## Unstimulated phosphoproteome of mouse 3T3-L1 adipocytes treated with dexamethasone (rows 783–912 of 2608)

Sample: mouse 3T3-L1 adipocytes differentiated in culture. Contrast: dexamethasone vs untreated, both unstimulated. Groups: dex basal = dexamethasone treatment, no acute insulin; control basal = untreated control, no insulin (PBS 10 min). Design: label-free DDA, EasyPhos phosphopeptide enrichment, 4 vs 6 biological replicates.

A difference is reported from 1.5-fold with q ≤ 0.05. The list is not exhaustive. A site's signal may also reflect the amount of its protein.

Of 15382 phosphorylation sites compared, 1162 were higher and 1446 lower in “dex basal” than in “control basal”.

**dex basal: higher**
{"gene": "Phrf1", "site": "S1169 and/or S1173", "accession": "A6H619", "description": "PHD and RING finger domain-containing protein 1", "fold_change": "2.7-fold", "replicates_agreeing": "4/4", "q": 0.009}
{"gene": "Epn2", "site": "S443", "accession": "Q8CHU3", "description": "Epsin-2", "fold_change": "2.7-fold", "replicates_agreeing": "4/4", "q": 0.0005}
{"gene": "Eps15l1", "site": "S695", "accession": "Q60902", "description": "Epidermal growth factor receptor substrate 15-like 1", "fold_change": "2.7-fold", "replicates_agreeing": "4/4", "q": 0.0002}
{"gene": "Cobll1", "site": "S1044", "accession": "Q3UMF0", "description": "Cordon-bleu protein-like 1", "fold_change": "2.7-fold", "replicates_agreeing": "4/4", "q": 0.0003}
{"gene": "Cbr1", "site": "S30", "accession": "P48758", "description": "Carbonyl reductase [NADPH] 1", "fold_change": "2.7-fold", "replicates_agreeing": "4/4", "q": 0.004}
{"gene": "Itsn1", "site": "S971", "accession": "Q9Z0R4", "description": "Intersectin-1", "fold_change": "2.6-fold", "replicates_agreeing": "4/4", "q": 0.02}
{"gene": "Acaca", "site": "S79", "accession": "Q5SWU9", "description": "Acetyl-CoA carboxylase 1", "fold_change": "2.6-fold", "replicates_agreeing": "4/4", "q": 0.002}
{"gene": "Foxo1", "site": "Y345", "accession": "Q9R1E0", "description": "Forkhead box protein O1", "fold_change": "2.6-fold", "replicates_agreeing": "4/4", "q": 0.002}
{"gene": "Rps6", "site": "S240", "accession": "P62754", "description": "Small ribosomal subunit protein eS6", "fold_change": "2.6-fold", "replicates_agreeing": "4/4", "q": 0.009}
{"gene": "Trip10", "site": "T302", "accession": "Q8CJ53", "description": "Cdc42-interacting protein 4", "fold_change": "2.6-fold", "replicates_agreeing": "3/3", "q": 0.01}
{"gene": "Sash1", "site": "S500", "accession": "P59808", "description": "SAM and SH3 domain-containing protein 1", "fold_change": "2.6-fold", "replicates_agreeing": "4/4", "q": 0.0006}
{"gene": "Hycc2", "site": "S442", "accession": "Q8C729", "description": "Hyccin 2", "fold_change": "2.6-fold", "replicates_agreeing": "4/4", "q": 0.02}
{"gene": "Niban2", "site": "T655", "accession": "Q8R1F1", "description": "Protein Niban 2", "fold_change": "2.6-fold", "replicates_agreeing": "4/4", "q": 0.03}
{"gene": "Trip10", "site": "S296", "accession": "Q8CJ53", "description": "Cdc42-interacting protein 4", "fold_change": "2.6-fold", "replicates_agreeing": "4/4", "q": 0.002}
{"gene": "Ahnak", "site": "S5231", "accession": "E9Q616", "description": "AHNAK nucleoprotein", "fold_change": "2.6-fold", "replicates_agreeing": "4/4", "q": 0.02}
{"gene": "Bltp3b", "site": "S952", "accession": "A2RSJ4", "description": "Bridge-like lipid transfer protein family member 3B", "fold_change": "2.6-fold", "replicates_agreeing": "4/4", "q": 0.002}
{"gene": "Rmdn2", "site": "S51", "accession": "Q8BSE0", "description": "Regulator of microtubule dynamics protein 2", "fold_change": "2.6-fold", "replicates_agreeing": "4/4", "q": 0.002}
{"gene": "Mafk", "site": "S25", "accession": "Q61827", "description": "Transcription factor MafK", "fold_change": "2.6-fold", "replicates_agreeing": "3/3", "q": 0.02}
{"gene": "Lpin1", "site": "S923", "accession": "Q91ZP3", "description": "Phosphatidate phosphatase LPIN1", "fold_change": "2.6-fold", "replicates_agreeing": "4/4", "q": 0.003}
{"gene": "Aak1", "site": "S635", "accession": "Q3UHJ0", "description": "AP2-associated protein kinase 1", "fold_change": "2.6-fold", "replicates_agreeing": "4/4", "q": 0.009}
{"gene": "Hycc2", "site": "S430", "accession": "Q8C729", "description": "Hyccin 2", "fold_change": "2.6-fold", "replicates_agreeing": "4/4", "q": 0.002}
{"gene": "Zc3hc1", "site": "S409", "accession": "Q80YV2", "description": "Zinc finger C3HC-type protein 1", "fold_change": "2.6-fold", "replicates_agreeing": "2/2", "q": 0.03}
{"gene": "Vim", "site": "S420", "accession": "P20152", "description": "Vimentin", "fold_change": "2.6-fold", "replicates_agreeing": "4/4", "q": 0.007}
{"gene": "Nrip1", "site": "S531", "accession": "Q8CBD1", "description": "Nuclear receptor-interacting protein 1", "fold_change": "2.6-fold", "replicates_agreeing": "4/4", "q": 0.0006}
{"gene": "Srsf9", "site": "Y207", "accession": "Q9D0B0", "description": "Serine/arginine-rich splicing factor 9", "fold_change": "2.6-fold", "replicates_agreeing": "3/3", "q": 0.02}
{"gene": "Tjp2", "site": "S410", "accession": "Q9Z0U1", "description": "Tight junction protein 2", "fold_change": "2.6-fold", "replicates_agreeing": "4/4", "q": 0.04}
{"gene": "Tnks1bp1", "site": "S927", "accession": "P58871", "description": "182 kDa tankyrase-1-binding protein", "fold_change": "2.6-fold", "replicates_agreeing": "4/4", "q": 0.002}
{"gene": "Amotl1", "site": "S728", "accession": "Q9D4H4", "description": "Angiomotin-like protein 1", "fold_change": "2.6-fold", "replicates_agreeing": "4/4", "q": 0.002}
{"gene": "Vim", "site": "S29", "accession": "P20152", "description": "Vimentin", "fold_change": "2.6-fold", "replicates_agreeing": "3/3", "q": 0.003}
{"gene": "Phrf1", "site": "S1201", "accession": "A6H619", "description": "PHD and RING finger domain-containing protein 1", "fold_change": "2.6-fold", "replicates_agreeing": "4/4", "q": 0.002}
{"gene": "Mtx3", "site": "S311", "accession": "D3YTP3", "description": "Metaxin", "fold_change": "2.6-fold", "replicates_agreeing": "4/4", "q": 0.001}
{"gene": "Cobll1", "site": "S1215", "accession": "Q3UMF0", "description": "Cordon-bleu protein-like 1", "fold_change": "2.6-fold", "replicates_agreeing": "4/4", "q": 0.0002}
{"gene": "Cobll1", "site": "S1092", "accession": "Q3UMF0", "description": "Cordon-bleu protein-like 1", "fold_change": "2.6-fold", "replicates_agreeing": "4/4", "q": 0.0004}
{"gene": "Hdgfl2", "site": "S233", "accession": "Q3UMU9", "description": "Hepatoma-derived growth factor-related protein 2", "fold_change": "2.6-fold", "replicates_agreeing": "4/4", "q": 0.03}
{"gene": "Nrip1", "site": "S543", "accession": "Q8CBD1", "description": "Nuclear receptor-interacting protein 1", "fold_change": "2.6-fold", "replicates_agreeing": "4/4", "q": 0.005}
{"gene": "Gys1", "site": "S728", "accession": "Q9Z1E4", "description": "Glycogen [starch] synthase, muscle", "fold_change": "2.6-fold", "replicates_agreeing": "4/4", "q": 0.02}
{"gene": "Tomm22", "site": "S15", "accession": "Q9CPQ3", "description": "Mitochondrial import receptor subunit TOM22 homolog", "fold_change": "2.6-fold", "replicates_agreeing": "4/4", "q": 0.02}
{"gene": "Phrf1", "site": "S1379", "accession": "A6H619", "description": "PHD and RING finger domain-containing protein 1", "fold_change": "2.6-fold", "replicates_agreeing": "4/4", "q": 0.002}
{"gene": "Foxo3", "site": "S431", "accession": "Q9WVH4", "description": "Forkhead box protein O3", "fold_change": "2.6-fold", "replicates_agreeing": "3/3", "q": 0.04}
{"gene": "Myh10", "site": "S1939", "accession": "Q61879", "description": "Myosin-10", "fold_change": "2.6-fold", "replicates_agreeing": "4/4", "q": 0.009}
{"gene": "Ahnak", "site": "S3090", "accession": "E9Q616", "description": "AHNAK nucleoprotein", "fold_change": "2.6-fold", "replicates_agreeing": "4/4", "q": 0.006}
{"gene": "Pxn", "site": "S340", "accession": "Q8VI36", "description": "Paxillin", "fold_change": "2.6-fold", "replicates_agreeing": "4/4", "q": 0.003}
{"gene": "Hltf", "site": "S674", "accession": "Q6PCN7", "description": "Helicase-like transcription factor", "fold_change": "2.6-fold", "replicates_agreeing": "4/4", "q": 0.001}
{"gene": "Aatf", "site": "S288", "accession": "Q9JKX4", "description": "Protein AATF", "fold_change": "2.6-fold", "replicates_agreeing": "4/4", "q": 0.02}
{"gene": "Foxo1", "site": "S429", "accession": "Q9R1E0", "description": "Forkhead box protein O1", "fold_change": "2.5-fold", "replicates_agreeing": "4/4", "q": 0.009}
{"gene": "Sh2b2", "site": "S581", "accession": "Q9JID9", "description": "SH2B adapter protein 2", "fold_change": "2.5-fold", "replicates_agreeing": "3/3", "q": 0.05}
{"gene": "Cav1", "site": "Y14", "accession": "P49817", "description": "Caveolin-1", "fold_change": "2.5-fold", "replicates_agreeing": "4/4", "q": 0.0006}
{"gene": "H1-4", "site": "S36", "accession": "P43274", "description": "Histone H1.4", "fold_change": "2.5-fold", "replicates_agreeing": "4/4", "q": 0.02}
{"gene": "Ndrg3", "site": "S333", "accession": "Q9QYF9", "description": "Protein NDRG3", "fold_change": "2.5-fold", "replicates_agreeing": "3/3", "q": 0.005}
{"gene": "Mtres1", "site": "S106", "accession": "Q9CQF4", "description": "Mitochondrial transcription rescue factor 1", "fold_change": "2.5-fold", "replicates_agreeing": "4/4", "q": 0.004}
{"gene": "Sav1", "site": "S95", "accession": "Q8VEB2", "description": "Protein salvador homolog 1", "fold_change": "2.5-fold", "replicates_agreeing": "4/4", "q": 0.01}
{"gene": "Sh3pxd2a", "site": "T256", "accession": "O89032", "description": "SH3 and PX domain-containing protein 2A", "fold_change": "2.5-fold", "replicates_agreeing": "4/4", "q": 0.04}
{"gene": "Fam110c", "site": "S311", "accession": "Q8VE94", "description": "Protein FAM110C", "fold_change": "2.5-fold", "replicates_agreeing": "4/4", "q": 0.0009}
{"gene": "Dlc1", "site": "T146", "accession": "Q9R0Z9", "description": "Rho GTPase-activating protein 7", "fold_change": "2.5-fold", "replicates_agreeing": "4/4", "q": 0.01}
{"gene": "Ahnak", "site": "S5059", "accession": "E9Q616", "description": "AHNAK nucleoprotein", "fold_change": "2.5-fold", "replicates_agreeing": "4/4", "q": 0.02}
{"gene": "Ahnak", "site": "S2948", "accession": "E9Q616", "description": "AHNAK nucleoprotein", "fold_change": "2.5-fold", "replicates_agreeing": "4/4", "q": 0.01}
{"gene": "Ddx3x", "site": "S606", "accession": "Q62167", "description": "ATP-dependent RNA helicase DDX3X", "fold_change": "2.5-fold", "replicates_agreeing": "4/4", "q": 0.01}
{"gene": "Chd1", "site": "S1688", "accession": "P40201", "description": "Chromodomain-helicase-DNA-binding protein 1", "fold_change": "2.5-fold", "replicates_agreeing": "4/4", "q": 0.03}
{"gene": "Lmna", "site": "S12", "accession": "P48678", "description": "Prelamin-A/C", "fold_change": "2.5-fold", "replicates_agreeing": "4/4", "q": 0.002}
{"gene": "Synrg", "site": "S1067", "accession": "Q5SV85", "description": "Synergin gamma", "fold_change": "2.5-fold", "replicates_agreeing": "4/4", "q": 0.003}
{"gene": "Esyt2", "site": "S663", "accession": "Q3TZZ7", "description": "Extended synaptotagmin-2", "fold_change": "2.5-fold", "replicates_agreeing": "4/4", "q": 0.01}
{"gene": "Foxo4", "site": "S230", "accession": "Q9WVH3", "description": "Forkhead box protein O4", "fold_change": "2.5-fold", "replicates_agreeing": "4/4", "q": 0.003}
{"gene": "Brwd1", "site": "T1853", "accession": "Q921C3", "description": "Bromodomain and WD repeat-containing protein 1", "fold_change": "2.5-fold", "replicates_agreeing": "4/4", "q": 0.02}
{"gene": "Bod1l", "site": "S656", "accession": "E9Q6J5", "description": "Biorientation of chromosomes in cell division protein 1-like 1", "fold_change": "2.5-fold", "replicates_agreeing": "4/4", "q": 0.03}
{"gene": "Wnk4", "site": "S1014", "accession": "Q80UE6", "description": "Serine/threonine-protein kinase WNK4", "fold_change": "2.5-fold", "replicates_agreeing": "4/4", "q": 0.0002}

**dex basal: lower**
{"gene": "Pabir2", "residue": "S145", "accession": "Q6NZE7", "protein": "PABIR family member 2", "fold_change": "3-fold", "replicates_agreeing": "4/4", "q": 0.02}
{"gene": "Synpo", "residue": "S833", "accession": "Q8CC35", "protein": "Synaptopodin", "fold_change": "3-fold", "replicates_agreeing": "3/3", "q": 0.04}
{"gene": "Szt2", "residue": "S720", "accession": "A2A9C3", "protein": "KICSTOR complex protein SZT2", "fold_change": "3-fold", "replicates_agreeing": "3/3", "q": 0.02}
{"gene": "Ksr1", "residue": "T256", "accession": "Q61097", "protein": "Kinase suppressor of Ras 1", "fold_change": "3-fold", "replicates_agreeing": "4/4", "q": 0.003}
{"gene": "Arhgap5", "residue": "S968", "accession": "P97393", "protein": "Rho GTPase-activating protein 5", "fold_change": "3-fold", "replicates_agreeing": "4/4", "q": 0.003}
{"gene": "Acss2", "residue": "S263", "accession": "Q9QXG4", "protein": "Acetyl-coenzyme A synthetase, cytoplasmic", "fold_change": "3-fold", "replicates_agreeing": "4/4", "q": 0.0001}
{"gene": "Hspa4", "residue": "S816", "accession": "Q61316", "protein": "Heat shock 70 kDa protein 4", "fold_change": "3-fold", "replicates_agreeing": "4/4", "q": 0.02}
{"gene": "Pcdh7", "residue": "S989", "accession": "A0A0A6YY83", "protein": "Protocadherin 7", "fold_change": "3-fold", "replicates_agreeing": "2/2", "q": 0.02}
{"gene": "Ero1a", "residue": "S106", "accession": "Q8R180", "protein": "ERO1-like protein alpha", "fold_change": "3-fold", "replicates_agreeing": "4/4", "q": 0.002}
{"gene": "Fbln2", "residue": "S574", "accession": "P37889", "protein": "Fibulin-2", "fold_change": "3-fold", "replicates_agreeing": "4/4", "q": 0.002}
{"gene": "Arhgef40", "residue": "T1494", "accession": "Q3UPH7", "protein": "Rho guanine nucleotide exchange factor 40", "fold_change": "3-fold", "replicates_agreeing": "2/2", "q": 0.03}
{"gene": "Impdh2", "residue": "S416", "accession": "P24547", "protein": "Inosine-5'-monophosphate dehydrogenase 2", "fold_change": "3-fold", "replicates_agreeing": "4/4", "q": 0.04}
{"gene": "Atp2b1", "residue": "S1177", "accession": "G5E829", "protein": "Plasma membrane calcium-transporting ATPase 1", "fold_change": "3-fold", "replicates_agreeing": "4/4", "q": 0.02}
{"gene": "Hspa12b", "residue": "S276", "accession": "Q9CZJ2", "protein": "Heat shock 70 kDa protein 12B", "fold_change": "3-fold", "replicates_agreeing": "4/4", "q": 0.001}
{"gene": "Lig1", "residue": "S51", "accession": "P37913", "protein": "DNA ligase 1", "fold_change": "3-fold", "replicates_agreeing": "4/4", "q": 0.0003}
{"gene": "Ccdc80", "residue": "T515", "accession": "Q8R2G6", "protein": "Coiled-coil domain-containing protein 80", "fold_change": "3-fold", "replicates_agreeing": "2/2", "q": 0.05}
{"gene": "Speg", "residue": "S2042", "accession": "Q62407", "protein": "Striated muscle-specific serine/threonine-protein kinase", "fold_change": "3-fold", "replicates_agreeing": "2/2", "q": 0.003}
{"gene": "Hps5", "residue": "S534", "accession": "P59438", "protein": "BLOC-2 complex member HPS5", "fold_change": "3-fold", "replicates_agreeing": "4/4", "q": 0.001}
{"gene": "Ldb3", "residue": "S123", "accession": "Q9JKS4", "protein": "LIM domain-binding protein 3", "fold_change": "3-fold", "replicates_agreeing": "4/4", "q": 0.03}
{"gene": "Ablim1", "residue": "S466", "accession": "Q8K4G5", "protein": "Actin-binding LIM protein 1", "fold_change": "3-fold", "replicates_agreeing": "4/4", "q": 0.004}
{"gene": "Ppp1ca/Ppp1cb/Ppp1cc", "residue": "S129", "accession": "P62137", "protein": "Serine/threonine-protein phosphatase PP1-alpha catalytic subunit", "fold_change": "2.9-fold", "replicates_agreeing": "3/3", "q": 0.003}
{"gene": "Ksr1", "residue": "T260", "accession": "Q61097", "protein": "Kinase suppressor of Ras 1", "fold_change": "2.9-fold", "replicates_agreeing": "4/4", "q": 0.005}
{"gene": "Nucb1", "residue": "S456", "accession": "Q02819", "protein": "Nucleobindin-1", "fold_change": "2.9-fold", "replicates_agreeing": "4/4", "q": 0.0001}
{"gene": "Fbh1", "residue": "S172", "accession": "Q8K2I9", "protein": "F-box DNA helicase 1", "fold_change": "2.9-fold", "replicates_agreeing": "4/4", "q": 0.003}
{"gene": "Gramd2b", "residue": "T59", "accession": "Q6PEM6", "protein": "GRAM domain-containing protein 2B", "fold_change": "2.9-fold", "replicates_agreeing": "4/4", "q": 0.006}
{"gene": "Smad6", "residue": "S148", "accession": "O35182", "protein": "Mothers against decapentaplegic homolog 6", "fold_change": "2.9-fold", "replicates_agreeing": "3/3", "q": 0.006}
{"gene": "Mfsd8", "residue": "S6", "accession": "Q8BH31", "protein": "Major facilitator superfamily domain-containing protein 8", "fold_change": "2.9-fold", "replicates_agreeing": "3/3", "q": 0.004}
{"gene": "Glce", "residue": "S73", "accession": "Q9EPS3", "protein": "D-glucuronyl C5-epimerase", "fold_change": "2.9-fold", "replicates_agreeing": "4/4", "q": 0.001}
{"gene": "Smarca4", "residue": "S695", "accession": "Q3TKT4", "protein": "SWI/SNF-related matrix-associated actin-dependent regulator of chromatin subfamily A member 4", "fold_change": "2.9-fold", "replicates_agreeing": "4/4", "q": 0.005}
{"gene": "Palm", "residue": "T141 and/or T145", "accession": "Q9Z0P4", "protein": "Paralemmin-1", "fold_change": "2.9-fold", "replicates_agreeing": "4/4", "q": 0.0006}
{"gene": "Lrba", "residue": "S979", "accession": "Q9ESE1", "protein": "Lipopolysaccharide-responsive and beige-like anchor protein", "fold_change": "2.9-fold", "replicates_agreeing": "4/4", "q": 0.0009}
{"gene": "Ablim1", "residue": "S470", "accession": "Q8K4G5", "protein": "Actin-binding LIM protein 1", "fold_change": "2.9-fold", "replicates_agreeing": "4/4", "q": 0.001}
{"gene": "Phldb2", "residue": "S159", "accession": "Q8K1N2", "protein": "Pleckstrin homology-like domain family B member 2", "fold_change": "2.9-fold", "replicates_agreeing": "4/4", "q": 0.003}
{"gene": "Tmem131", "residue": "T1334", "accession": "O70472", "protein": "Transmembrane protein 131", "fold_change": "2.9-fold", "replicates_agreeing": "3/3", "q": 0.02}
{"gene": "Limch1", "residue": "T215", "accession": "Q3UH68", "protein": "LIM and calponin homology domains-containing protein 1", "fold_change": "2.9-fold", "replicates_agreeing": "3/3", "q": 0.003}
{"gene": "Kif21a", "residue": "S1241", "accession": "Q9QXL2", "protein": "Kinesin-like protein KIF21A", "fold_change": "2.9-fold", "replicates_agreeing": "4/4", "q": 0.02}
{"gene": "Hivep2", "residue": "S764", "accession": "Q3UHF7", "protein": "Transcription factor HIVEP2", "fold_change": "2.9-fold", "replicates_agreeing": "3/3", "q": 0.003}
{"gene": "Reep3", "residue": "T200", "accession": "Q99KK1", "protein": "Receptor expression-enhancing protein 3", "fold_change": "2.9-fold", "replicates_agreeing": "4/4", "q": 0.001}
{"gene": "Mycbp2", "residue": "S3002", "accession": "Q7TPH6", "protein": "E3 ubiquitin-protein ligase MYCBP2", "fold_change": "2.9-fold", "replicates_agreeing": "4/4", "q": 0.01}
{"gene": "Synpo", "residue": "S838", "accession": "Q8CC35", "protein": "Synaptopodin", "fold_change": "2.9-fold", "replicates_agreeing": "3/3", "q": 0.02}
{"gene": "Slc38a4", "residue": "S49", "accession": "Q8R1S9", "protein": "Sodium-coupled neutral amino acid transporter 4", "fold_change": "2.9-fold", "replicates_agreeing": "3/3", "q": 0.009}
{"gene": "Pitpnm2", "residue": "S880", "accession": "Q6ZPQ6", "protein": "Membrane-associated phosphatidylinositol transfer protein 2", "fold_change": "2.9-fold", "replicates_agreeing": "4/4", "q": 0.0009}
{"gene": "Plpp3", "residue": "S19", "accession": "Q99JY8", "protein": "Phospholipid phosphatase 3", "fold_change": "2.9-fold", "replicates_agreeing": "4/4", "q": 0.0006}
{"gene": "Marcks", "residue": "S160", "accession": "P26645", "protein": "Myristoylated alanine-rich C-kinase substrate", "fold_change": "2.9-fold", "replicates_agreeing": "4/4", "q": 0.003}
{"gene": "Hivep2", "residue": "S2413", "accession": "Q3UHF7", "protein": "Transcription factor HIVEP2", "fold_change": "2.9-fold", "replicates_agreeing": "4/4", "q": 0.007}
{"gene": "Arhgap35", "residue": "S1179", "accession": "Q91YM2", "protein": "Rho GTPase-activating protein 35", "fold_change": "2.9-fold", "replicates_agreeing": "4/4", "q": 0.0002}
{"gene": "Tpd52l2", "residue": "S12", "accession": "Q9CYZ2", "protein": "Tumor protein D54", "fold_change": "2.9-fold", "replicates_agreeing": "4/4", "q": 0.0009}
{"gene": "Afap1l2", "residue": "S645", "accession": "Q5DTU0", "protein": "Actin filament-associated protein 1-like 2", "fold_change": "2.9-fold", "replicates_agreeing": "2/2", "q": 0.05}
{"gene": "Pcdh7", "residue": "S974", "accession": "A0A0A6YY83", "protein": "Protocadherin 7", "fold_change": "2.9-fold", "replicates_agreeing": "2/2", "q": 0.02}
{"gene": "Lipe", "residue": "S542", "accession": "P54310", "protein": "Hormone-sensitive lipase", "fold_change": "2.9-fold", "replicates_agreeing": "4/4", "q": 0.0009}
{"gene": "Fchsd2", "residue": "Y667", "accession": "Q3USJ8", "protein": "F-BAR and double SH3 domains protein 2", "fold_change": "2.9-fold", "replicates_agreeing": "4/4", "q": 0.008}
{"gene": "Afap1", "residue": "S669", "accession": "Q80YS6", "protein": "Actin filament-associated protein 1", "fold_change": "2.9-fold", "replicates_agreeing": "4/4", "q": 0.0002}
{"gene": "Map4k4", "residue": "S629", "accession": "P97820", "protein": "Mitogen-activated protein kinase kinase kinase kinase 4", "fold_change": "2.9-fold", "replicates_agreeing": "4/4", "q": 0.001}
{"gene": "Micall2", "residue": "S150", "accession": "Q3TN34", "protein": "MICAL-like protein 2", "fold_change": "2.9-fold", "replicates_agreeing": "4/4", "q": 0.0006}
{"gene": "Sptbn1", "residue": "S257", "accession": "Q62261", "protein": "Spectrin beta chain, non-erythrocytic 1", "fold_change": "2.9-fold", "replicates_agreeing": "4/4", "q": 0.001}
{"gene": "Afap1", "residue": "S665", "accession": "Q80YS6", "protein": "Actin filament-associated protein 1", "fold_change": "2.9-fold", "replicates_agreeing": "3/3", "q": 0.007}
{"gene": "Tmem50a", "residue": "S2", "accession": "Q9CXL1", "protein": "Transmembrane protein 50A", "fold_change": "2.9-fold", "replicates_agreeing": "3/3", "q": 0.002}
{"gene": "Plekhg3", "residue": "S76", "accession": "Q4VAC9", "protein": "Pleckstrin homology domain-containing family G member 3", "fold_change": "2.9-fold", "replicates_agreeing": "4/4", "q": 0.03}
{"gene": "Itgav", "residue": "T1044", "accession": "P43406", "protein": "Integrin alpha-V", "fold_change": "2.9-fold", "replicates_agreeing": "4/4", "q": 0.0002}
{"gene": "Adcy6", "residue": "T55", "accession": "Q01341", "protein": "Adenylate cyclase type 6", "fold_change": "2.9-fold", "replicates_agreeing": "4/4", "q": 0.04}
{"gene": "Reep3", "residue": "S209", "accession": "Q99KK1", "protein": "Receptor expression-enhancing protein 3", "fold_change": "2.9-fold", "replicates_agreeing": "4/4", "q": 0.003}
{"gene": "Slc20a2", "residue": "S256 and/or S259", "accession": "Q80UP8", "protein": "Sodium-dependent phosphate transporter 2", "fold_change": "2.8-fold", "replicates_agreeing": "4/4", "q": 0.02}
{"gene": "Akap12", "residue": "S584", "accession": "Q9WTQ5", "protein": "A-kinase anchor protein 12", "fold_change": "2.8-fold", "replicates_agreeing": "4/4", "q": 0.001}
{"gene": "Rab3il1", "residue": "S169", "accession": "Q8VDV3", "protein": "Guanine nucleotide exchange factor for Rab-3A", "fold_change": "2.8-fold", "replicates_agreeing": "2/2", "q": 0.006}
{"gene": "Acsl1", "residue": "S621", "accession": "P41216", "protein": "Long-chain-fatty-acid--CoA ligase 1", "fold_change": "2.8-fold", "replicates_agreeing": "4/4", "q": 0.0004}